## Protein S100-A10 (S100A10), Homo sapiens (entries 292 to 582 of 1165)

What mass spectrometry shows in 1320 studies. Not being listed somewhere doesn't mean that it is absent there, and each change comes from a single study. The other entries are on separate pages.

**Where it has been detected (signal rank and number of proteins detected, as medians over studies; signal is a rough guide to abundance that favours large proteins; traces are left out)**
high-grade glioma [no. 450 of 4600 (1 study)]
Huh1 cells [no. 510 of 5900 (2 studies, 110 to 910)]
skull bone marrow [no. 440 of 4300 (1 study)]
THP-1 cells (Homo sapiens with Mycobacterium marinum) [no. 370 of 3100 (1 study)]
colon submucosa/wall [no. 370 of 3000 (1 study)]
cancer-associated fibroblasts [no. 550 of 6700 (2 studies, 350 to 750)]
LN-18 cells [no. 320 of 2300 (1 study)]
OE19 cells [no. 380 of 3200 (1 study)]
honeycomb cyst airway [no. 400 of 3500 (1 study)]
monocytes [no. 370 of 2900 (4 studies, 330 to 820)]
right atrium [no. 490 of 5200 (2 studies, 470 to 520)]
right ventricle myocardium [no. 350 of 2600 (1 study)]
H1299 cells [no. 530 of 5900 (2 studies, 420 to 630)]
HFF-1 cells [no. 470 of 4700 (4 studies, 150 to 580)]
esophagus [no. 370 of 2800 (6 studies, 100 to 400)]
epithelial cells [no. 370 of 2900 (1 study)]
brain microvascular endothelial cells [no. 490 of 4900 (5 studies, 22 to 620)]
SK-MEL-147 cells [no. 620 of 8000 (1 study)]
BT12 cells [no. 340 of 2400 (1 study)]
ERα-CALUX cells [no. 490 of 4700 (1 study)]
HUVEC [no. 560 of 6000 (7 studies, 40 to 1100)]
DAOY cells [no. 550 of 5900 (2 studies, 450 to 660)]
UMRC-2 cells [no. 350 of 2400 (1 study)]
BJ-5ta cells [no. 580 of 6400 (1 study)]
HFFF2 cells (Homo sapiens with Human betaherpesvirus 5) [no. 600 of 6800 (1 study)]
AC16 cells (Homo sapiens with Severe acute respiratory syndrome coronavirus 2) [no. 490 of 4400 (1 study)]
CD8+ T cell clones [no. 390 of 2800 (1 study)]
1411H cells [no. 340 of 2100 (1 study)]
HFE cells [no. 300 of 1700 (1 study)]
KM12C cells [no. 610 of 6800 (1 study)]
A549 cells (Homo sapiens with Simian adenovirus Y25 with Severe acute respiratory syndrome coronavirus 2) [no. 600 of 6400 (1 study)]
U251 cells [no. 550 of 5400 (3 studies, 160 to 2800)]
iPSC-derived macrophages [no. 550 of 5300 (3 studies, 460 to 1200)]
NCI-H2030 cells [no. 570 of 5600 (2 studies, 460 to 670)]
kidney tubular epithelial cells [no. 740 of 9200 (1 study)]
T cells [no. 450 of 3300 (4 studies, 140 to 890)]
NCI-H23 cells [no. 570 of 5400 (2 studies, 270 to 870)]
colon mucosa [no. 440 of 3300 (3 studies, 320 to 580)]
HCC1937 cells [no. 500 of 4100 (1 study)]
A1847 cells [no. 520 of 4400 (1 study)]
HT-1080 cells [no. 640 of 6600 (4 studies, 140 to 2100)]
MCF7 and T47D cells [no. 680 of 7400 (1 study)]
H4 neuroglioma cells [no. 470 of 3500 (1 study)]
HFF-1 cells (Homo sapiens with Human betaherpesvirus 5) [no. 570 of 5100 (1 study)]
myoblasts [no. 420 of 2700 (2 studies, 230 to 600)]
astrocytes [no. 510 of 4000 (3 studies, 330 to 1300)]
RPE1 cells [no. 500 of 3800 (4 studies, 270 to 580)]
MIA PaCa-2 cells [no. 580 of 5200 (12 studies, middle half 370 to 750)]
vagina (microbial community with Homo sapiens) [no. 190 of 520 (1 study)]
MCF7-TR cells [no. 290 of 1300 (1 study)]
teratoma [no. 480 of 3400 (1 study)]
SK-MEL-28 cells [no. 700 of 7000 (2 studies, 680 to 720)]
ocular surface [no. 340 of 1600 (1 study)]
air-liquid interface bronchial epithelial cultures (Homo sapiens with Rhinovirus C) [no. 370 of 1900 (1 study)]
left ventricle [no. 600 of 5000 (5 studies, 460 to 780)]
Huh7 xenograft tumor (Homo sapiens with Mus musculus) [no. 560 of 4400 (1 study)]
granulosa cells [no. 540 of 4000 (4 studies, 79 to 1000)]
dermal microvascular endothelial cells [no. 700 of 6700 (2 studies, 120 to 1300)]
SK-MEL-2 cells [no. 690 of 6600 (1 study)]
tonsil [no. 510 of 3600 (2 studies, 500 to 520)]
NCI-H1975 cells [no. 640 of 5500 (2 studies, 580 to 690)]
HCT-15 cells [no. 660 of 5900 (2 studies, 240 to 1100)]
SH-SY5Y cells [no. 760 of 7800 (6 studies, 130 to 3100)]
interventricular septum [no. 640 of 5400 (1 study)]
cardiac microtissue [no. 500 of 3300 (1 study)]
SW620 cells [no. 630 of 5000 (6 studies, 220 to 2000)]
HCA2 fibroblasts [no. 390 of 2000 (1 study)]
pancreatic tumor epithelium [no. 500 of 3200 (1 study)]
cortex-derived Silk-Ovarioids [no. 210 of 580 (1 study)]
WM-266-4 cells [no. 440 of 2500 (1 study)]
placenta barrier model [no. 740 of 7000 (1 study)]
HK-2 cells (Homo sapiens with Severe acute respiratory syndrome coronavirus 2) [no. 580 of 4300 (1 study)]
H1688 cells [no. 410 of 2200 (1 study)]
coronary artery endothelial cells [no. 560 of 3900 (4 studies, 230 to 1700)]
lentoid bodies [no. 830 of 8700 (1 study)]
diffuse intrinsic pontine glioma cells [no. 550 of 3800 (1 study)]
bone marrow stromal cells [no. 480 of 2800 (2 studies, 370 to 580)]
medulla-derived Silk-Ovarioids [no. 220 of 580 (1 study)]
HFF-1 cells (Homo sapiens with Monkeypox virus) [no. 500 of 3000 (1 study)]
trophectoderm stem cells [no. 500 of 3000 (1 study)]
Tig120 fibroblasts [no. 530 of 3500 (1 study)]
podocytes [no. 450 of 2400 (1 study)]
MDA-MB-415 cells [no. 580 of 4000 (1 study)]
BT-549 cells [no. 760 of 7000 (3 studies, 290 to 1800)]
low-grade serous ovarian cancer cells [no. 530 of 3400 (1 study)]
memory T cells [no. 680 of 5500 (1 study)]
SUM159PT cells [no. 680 of 5600 (6 studies, 160 to 3400)]
lung tumor [no. 630 of 4700 (5 studies, 67 to 2600)]
endometrium [no. 580 of 4000 (1 study)]
SEM cells [no. 830 of 8100 (1 study)]
sonicate fluid [no. 400 of 1900 (2 studies, 220 to 580)]
mesenchymal stem cells [no. 640 of 4800 (4 studies, 73 to 740)]
MDA-MB-468 cells [no. 700 of 5600 (5 studies, 280 to 3700)]
T24 cells [no. 710 of 5700 (3 studies, 260 to 2300)]
internal thoracic artery endothelial cells [no. 520 of 3000 (1 study)]
hCMEC/D3 cells [no. 700 of 5500 (2 studies, 27 to 1400)]
colon [no. 630 of 4300 (9 studies, middle half 280 to 1200)]
urothelial cells [no. 830 of 7500 (1 study)]
retinal pigment epithelium [no. 810 of 7100 (1 study)]
cultured cancer cells [no. 880 of 8300 (1 study)]
breast cell lines [no. 470 of 2300 (1 study)]
Flp-In T-REx 293 cells [no. 880 of 8300 (1 study)]
sural nerve [no. 300 of 920 (1 study)]
cervix [no. 210 of 460 (1 study)]
SiHa cells (Homo sapiens with Human papillomavirus type 16) [no. 610 of 3900 (1 study)]
outer annulus fibrosus [no. 380 of 1500 (1 study)]
SU.86.86 cells [no. 870 of 7900 (1 study)]
HFFF-TERT fibroblasts (Homo sapiens with human cytomegalovirus) [no. 750 of 5800 (1 study)]
inner limiting membrane [no. 260 of 670 (1 study)]
HCT116 cells [no. 720 of 5400 (32 studies, middle half 280 to 1100)]
patient-derived tumoroids [no. 800 of 6600 (1 study)]
HFFF-TERT fibroblasts (Homo sapiens with Vaccinia virus) [no. 820 of 6900 (2 studies, 750 to 900)]
Huh7 cells (Homo sapiens with Severe acute respiratory syndrome coronavirus 2) [no. 760 of 5900 (2 studies, 260 to 1300)]
exocrine pancreas [no. 760 of 5800 (2 studies, 160 to 1400)]
hair shaft [no. 210 of 440 (1 study)]
HMC3 cells [no. 910 of 8100 (2 studies, 180 to 1600)]
glioblastoma tumor [no. 570 of 3100 (1 study)]
lymph node perfusate [no. 390 of 1500 (1 study)]
iPSC-derived astrocytes (Homo sapiens with JC polyomavirus) [no. 890 of 7600 (1 study)]
dermal interstitial fluid [no. 370 of 1300 (1 study)]
amniotic fluid cells [no. 480 of 2200 (2 studies, 42 to 920)]
blastocyst [no. 780 of 5800 (1 study)]
left ventricle myocardium [no. 530 of 2700 (3 studies, 300 to 1000)]
pancreatic duct-like organoids [no. 740 of 5200 (2 studies, 570 to 920)]
urothelial cells (Homo sapiens with BK polyomavirus) [no. 900 of 7500 (1 study)]
cartilage [no. 260 of 620 (1 study)]
SQ20B cells [no. 590 of 3200 (1 study)]
cancer cell lines [no. 850 of 6600 (1 study)]
HPNE cells [no. 740 of 4900 (1 study)]
uterosacral ligament [no. 310 of 870 (1 study)]
placental villi [no. 610 of 3200 (1 study)]
iPSC-derived midbrain dopaminergic neurons [no. 880 of 6800 (2 studies, 820 to 940)]
SW1990 cells [no. 900 of 7000 (1 study)]
iPSC-derived myoblasts [no. 820 of 5700 (1 study)]
metastatic pancreatic ductal adenocarcinoma tumor [no. 900 of 7000 (1 study)]
pleura [no. 810 of 5500 (1 study)]
MelJuSo cells [no. 770 of 5000 (2 studies, 120 to 1400)]
olfactory neuroepithelial cells [no. 600 of 2900 (1 study)]
sputum [no. 470 of 1800 (3 studies, 190 to 940)]
fibroblasts (Homo sapiens with human cytomegalovirus) [no. 900 of 6600 (1 study)]
HFFF-TERT fibroblasts [no. 920 of 6900 (2 studies, 700 to 1100)]
ovarian tumor [no. 960 of 7300 (3 studies, 140 to 1400)]
left atrial appendage [no. 520 of 2200 (1 study)]
prostate [no. 560 of 2500 (3 studies, 410 to 780)]
bone marrow mesenchymal stem cells [no. 710 of 4000 (3 studies, 420 to 3000)]
inner annulus fibrosus [no. 350 of 970 (1 study)]
distal colon [no. 450 of 1600 (1 study)]
thyroid gland [no. 730 of 4000 (3 studies, 430 to 850)]
BPH1 cells [no. 460 of 1600 (1 study)]
terminal ileum [no. 450 of 1500 (1 study)]
paraganglioma [no. 680 of 3500 (1 study)]
DKFZ-BT40 cells [no. 870 of 5600 (1 study)]
ES-2 cells [no. 810 of 4800 (1 study)]
ReN-derived astrocytes [no. 560 of 2300 (1 study)]
MCF-7 cells [no. 800 of 4600 (31 studies, middle half 510 to 970)]
epithelium overlying fibroblastic foci [no. 600 of 2500 (1 study)]
Flp-In 293 cells [no. 1000 of 7700 (1 study)]
outer foreskin [no. 290 of 600 (1 study)]
skin-derived mast cells [no. 760 of 4100 (1 study)]
SK-N-SH cells (Homo sapiens with Severe acute respiratory syndrome coronavirus 2) [no. 820 of 4600 (1 study)]
SW480 and SW620 cells [no. 730 of 3700 (1 study)]
anus [no. 610 of 2600 (1 study)]
mitral valve [no. 520 of 1900 (2 studies, 190 to 850)]
HCC38 cells [no. 380 of 960 (1 study)]
NCI-H838 cells [no. 680 of 3100 (1 study)]
LPS141 cells [no. 1000 of 6600 (1 study)]
KYSE-270 cells [no. 1100 of 8300 (1 study)]
kidney cortex [no. 850 of 4600 (2 studies, 570 to 1100)]
coronary artery [no. 370 of 880 (1 study)]
LS180 cells [no. 1300 of 11000 (1 study)]
rectal cancer [no. 800 of 4000 (1 study)]
proximal colon [no. 500 of 1600 (1 study)]
arterial media [no. 330 of 670 (1 study)]
dental plaque (microbial community with Homo sapiens) [no. 630 of 2500 (1 study)]
NP/inner annulus fibrosus [no. 400 of 990 (1 study)]
intestinal organoids [no. 440 of 1200 (2 studies, 260 to 610)]
exocrine pancreas parenchyma [no. 630 of 2500 (1 study)]
AML blasts [no. 900 of 5000 (1 study)]
HSB-2 cells [no. 740 of 3300 (1 study)]
monocytes (Homo sapiens with Zika virus) [no. 680 of 2800 (1 study)]
mammary gland [no. 390 of 950 (1 study)]
iPSC-derived microglia [no. 890 of 4800 (4 studies, 220 to 4900)]
SNU-C5 cells (Homo sapiens with Escherichia coli) [no. 1200 of 9100 (1 study)]
chorionic villus [no. 340 of 680 (1 study)]
ileal surface epithelium [no. 420 of 1100 (1 study)]
MRC-5 cells [no. 770 of 3500 (3 studies, 140 to 2300)]
nucleus pulposus [no. 380 of 830 (1 study)]
inner foreskin [no. 310 of 580 (1 study)]
cultured breast cell line [no. 1100 of 6900 (1 study)]
placental villi (Homo sapiens with Zika virus) [no. 740 of 3200 (1 study)]
KM12 cells [no. 970 of 5500 (2 studies, 680 to 1300)]
iPSC-derived cardiomyocytes [no. 900 of 4600 (6 studies, 93 to 2000)]
glomeruli [no. 530 of 1600 (3 studies, 270 to 1300)]
seminal vesicle [no. 570 of 1800 (1 study)]
SNU-C5 cells [no. 1200 of 8000 (1 study)]
heart left ventricle [no. 870 of 4300 (4 studies, 660 to 2400)]
fibroblasts (Homo sapiens with Human betaherpesvirus 5) [no. 1100 of 6900 (1 study)]
A549-ACE2 cells (Homo sapiens with Severe acute respiratory syndrome coronavirus 2) [no. 1000 of 5700 (3 studies, 110 to 2900)]
A431/CCKBR cells [no. 800 of 3500 (1 study)]
liver spheroids [no. 830 of 3700 (2 studies, 480 to 1200)]
soleus muscle [no. 930 of 4700 (2 studies, 870 to 990)]
uterine fluid [no. 680 of 2400 (1 study)]
spleen [no. 790 of 3200 (1 study)]
BLM cells [no. 1200 of 7700 (1 study)]
glioblastoma cells [no. 1100 of 6400 (5 studies, 300 to 2200)]
giant cell tumor of bone cells [no. 1200 of 7000 (1 study)]
iPSC-derived retinal pigment epithelium [no. 1300 of 7600 (1 study)]
thyroid [no. 670 of 2000 (2 studies, 230 to 1100)]
breast lobules [no. 440 of 900 (1 study)]
pelvis bone marrow [no. 1100 of 5500 (1 study)]
peripheral blood leukemia cells [no. 1100 of 5600 (3 studies, 980 to 1700)]
ChiPS4 cells [no. 920 of 3900 (1 study)]
adrenal medulla [no. 730 of 2400 (1 study)]
peripheral blood AML blasts [no. 1100 of 5500 (1 study)]
Panc 10.05 cells [no. 1100 of 5500 (1 study)]
CHME3 cells [no. 920 of 3800 (1 study)]
endothelial cells [no. 980 of 4300 (1 study)]
T47D cells [no. 980 of 4300 (6 studies, 200 to 3100)]
Hs68 cells [no. 510 of 1200 (1 study)]
trophoblast stem cells [no. 1100 of 5200 (2 studies, 790 to 1400)]
SK-OV-3 cells [no. 940 of 3900 (5 studies, 34 to 1700)]
SK-BR-3 cells [no. 1000 of 4500 (2 studies, 290 to 1700)]
peripheral blood leukocytes [no. 970 of 4100 (1 study)]
white matter [no. 920 of 3600 (3 studies, 870 to 3300)]
JSQ-3 cells [no. 870 of 3300 (1 study)]
osteoblasts [no. 1300 of 7100 (1 study)]
renal proximal tubular epithelial cells [no. 1300 of 7500 (1 study)]
AMO-1 cells [no. 1100 of 5300 (1 study)]
mural thrombus [no. 650 of 1700 (1 study)]
NCI-H1568 cells [no. 1300 of 7200 (1 study)]
pancreatic stellate cells [no. 820 of 2600 (2 studies, 480 to 1200)]
HFFF-TERT fibroblasts (Homo sapiens with Human betaherpesvirus 5) [no. 1300 of 7000 (2 studies, 1300 to 1400)]
bone marrow leukemic blasts [no. 750 of 2200 (1 study)]
renal proximal tubular epithelial cells (Homo sapiens with BK polyomavirus) [no. 1400 of 7500 (1 study)]
OMM2.3 cells [no. 930 of 3300 (1 study)]
MDA-MB-436 cells [no. 660 of 1600 (1 study)]
fibroblasts (Homo sapiens with Murine respirovirus) [no. 1400 of 7300 (1 study)]
2102Ep cells [no. 920 of 3200 (1 study)]
conventional CD4+ T cells [no. 890 of 3000 (1 study)]
alveoli [no. 610 of 1400 (1 study)]
CD8+ T cells [no. 750 of 2100 (3 studies, 270 to 1200)]
pluripotent stem cells [no. 1200 of 5600 (1 study)]
A549-hACE2 cells [no. 1400 of 6700 (1 study)]
MO3.13 cells [no. 680 of 1700 (2 studies, 620 to 730)]
tear fluid [no. 860 of 2700 (6 studies, 220 to 1600)]
iPSC-derived podocytes [no. 970 of 3400 (1 study)]
AML cells [no. 1300 of 6000 (3 studies, 530 to 3700)]
semen [no. 710 of 1800 (1 study)]
MOLM-13 cells [no. 1500 of 7600 (2 studies, 120 to 2800)]
HEK293 Flp-In cells [no. 1500 of 8400 (1 study)]
activated CD4+ T cells [no. 990 of 3400 (1 study)]
HMy2.C1R cells [no. 1500 of 7700 (1 study)]
myocardium [no. 900 of 2800 (1 study)]
breast tumor [no. 1000 of 3700 (6 studies, 270 to 1300)]
HEK293T cells [no. 1300 of 6000 (26 studies, middle half 950 to 2500)]
skeletal muscle myotubes [no. 1000 of 3400 (2 studies, 14 to 2000)]
skeletal muscle [no. 820 of 2300 (14 studies, middle half 610 to 1000)]
bone marrow-derived mesenchymal stromal cells [no. 440 of 650 (1 study)]
HEK293 cells [no. 1400 of 6200 (40 studies, middle half 840 to 2300)]
HFF cells infected with parasites (Toxoplasma gondii with Homo sapiens) [no. 1100 of 4000 (1 study)]
A549-ACE2 cells [no. 1300 of 5700 (3 studies, 120 to 2800)]
bronchoalveolar lavage fluid (Homo sapiens with Severe acute respiratory syndrome coronavirus 2) [no. 460 of 720 (1 study)]
trophectoderm-like cells [no. 1600 of 8600 (1 study)]
kidney organoids [no. 1000 of 3500 (1 study)]
carotid atherosclerotic plaque [no. 950 of 3000 (2 studies, 940 to 960)]
intermediate monocytes [no. 1100 of 4100 (1 study)]
urine [no. 820 of 2300 (4 studies, 610 to 980)]
THP-1 macrophages [no. 1200 of 4800 (8 studies, middle half 600 to 2200)]
iPSC-derived endothelial cells [no. 1400 of 6700 (1 study)]
A549-hACE2 cells (Homo sapiens with Severe acute respiratory syndrome coronavirus 2) [no. 1400 of 6700 (1 study)]
kidney [no. 970 of 3100 (6 studies, 97 to 1300)]
pancreatic tumor stroma [no. 770 of 1900 (1 study)]
SW1463 cells [no. 1600 of 8600 (1 study)]
SF188 cells [no. 930 of 2800 (1 study)]
bronchoalveolar lavage fluid [no. 780 of 1900 (4 studies, 270 to 1200)]
liver [no. 1200 of 4800 (16 studies, middle half 730 to 1700)]
NUGC-4 cells [no. 860 of 2300 (1 study)]
mature scar [no. 670 of 1400 (1 study)]
CD3+ T cells [no. 1000 of 3100 (1 study)]
C-28/I2 cells [no. 1100 of 3800 (1 study)]
glomerulus [no. 780 of 1900 (3 studies, 230 to 820)]
GP2d cells [no. 1400 of 6200 (1 study)]
pancreatic islets [no. 1300 of 4700 (3 studies, 1200 to 3800)]
SK-N-BE(2) cells [no. 1500 of 6800 (2 studies, 1300 to 1700)]
3D bone model [no. 1100 of 3300 (1 study)]
myospheres [no. 920 of 2500 (1 study)]
primary hepatocytes [no. 1300 of 4900 (3 studies, 450 to 2100)]
tear fluid and conjunctival cells [no. 620 of 1100 (1 study)]
skeletal muscle fibers [no. 870 of 2200 (5 studies, 530 to 1500)]
pelvis [no. 1400 of 5400 (1 study)]
vertebra bone marrow [no. 1400 of 5400 (1 study)]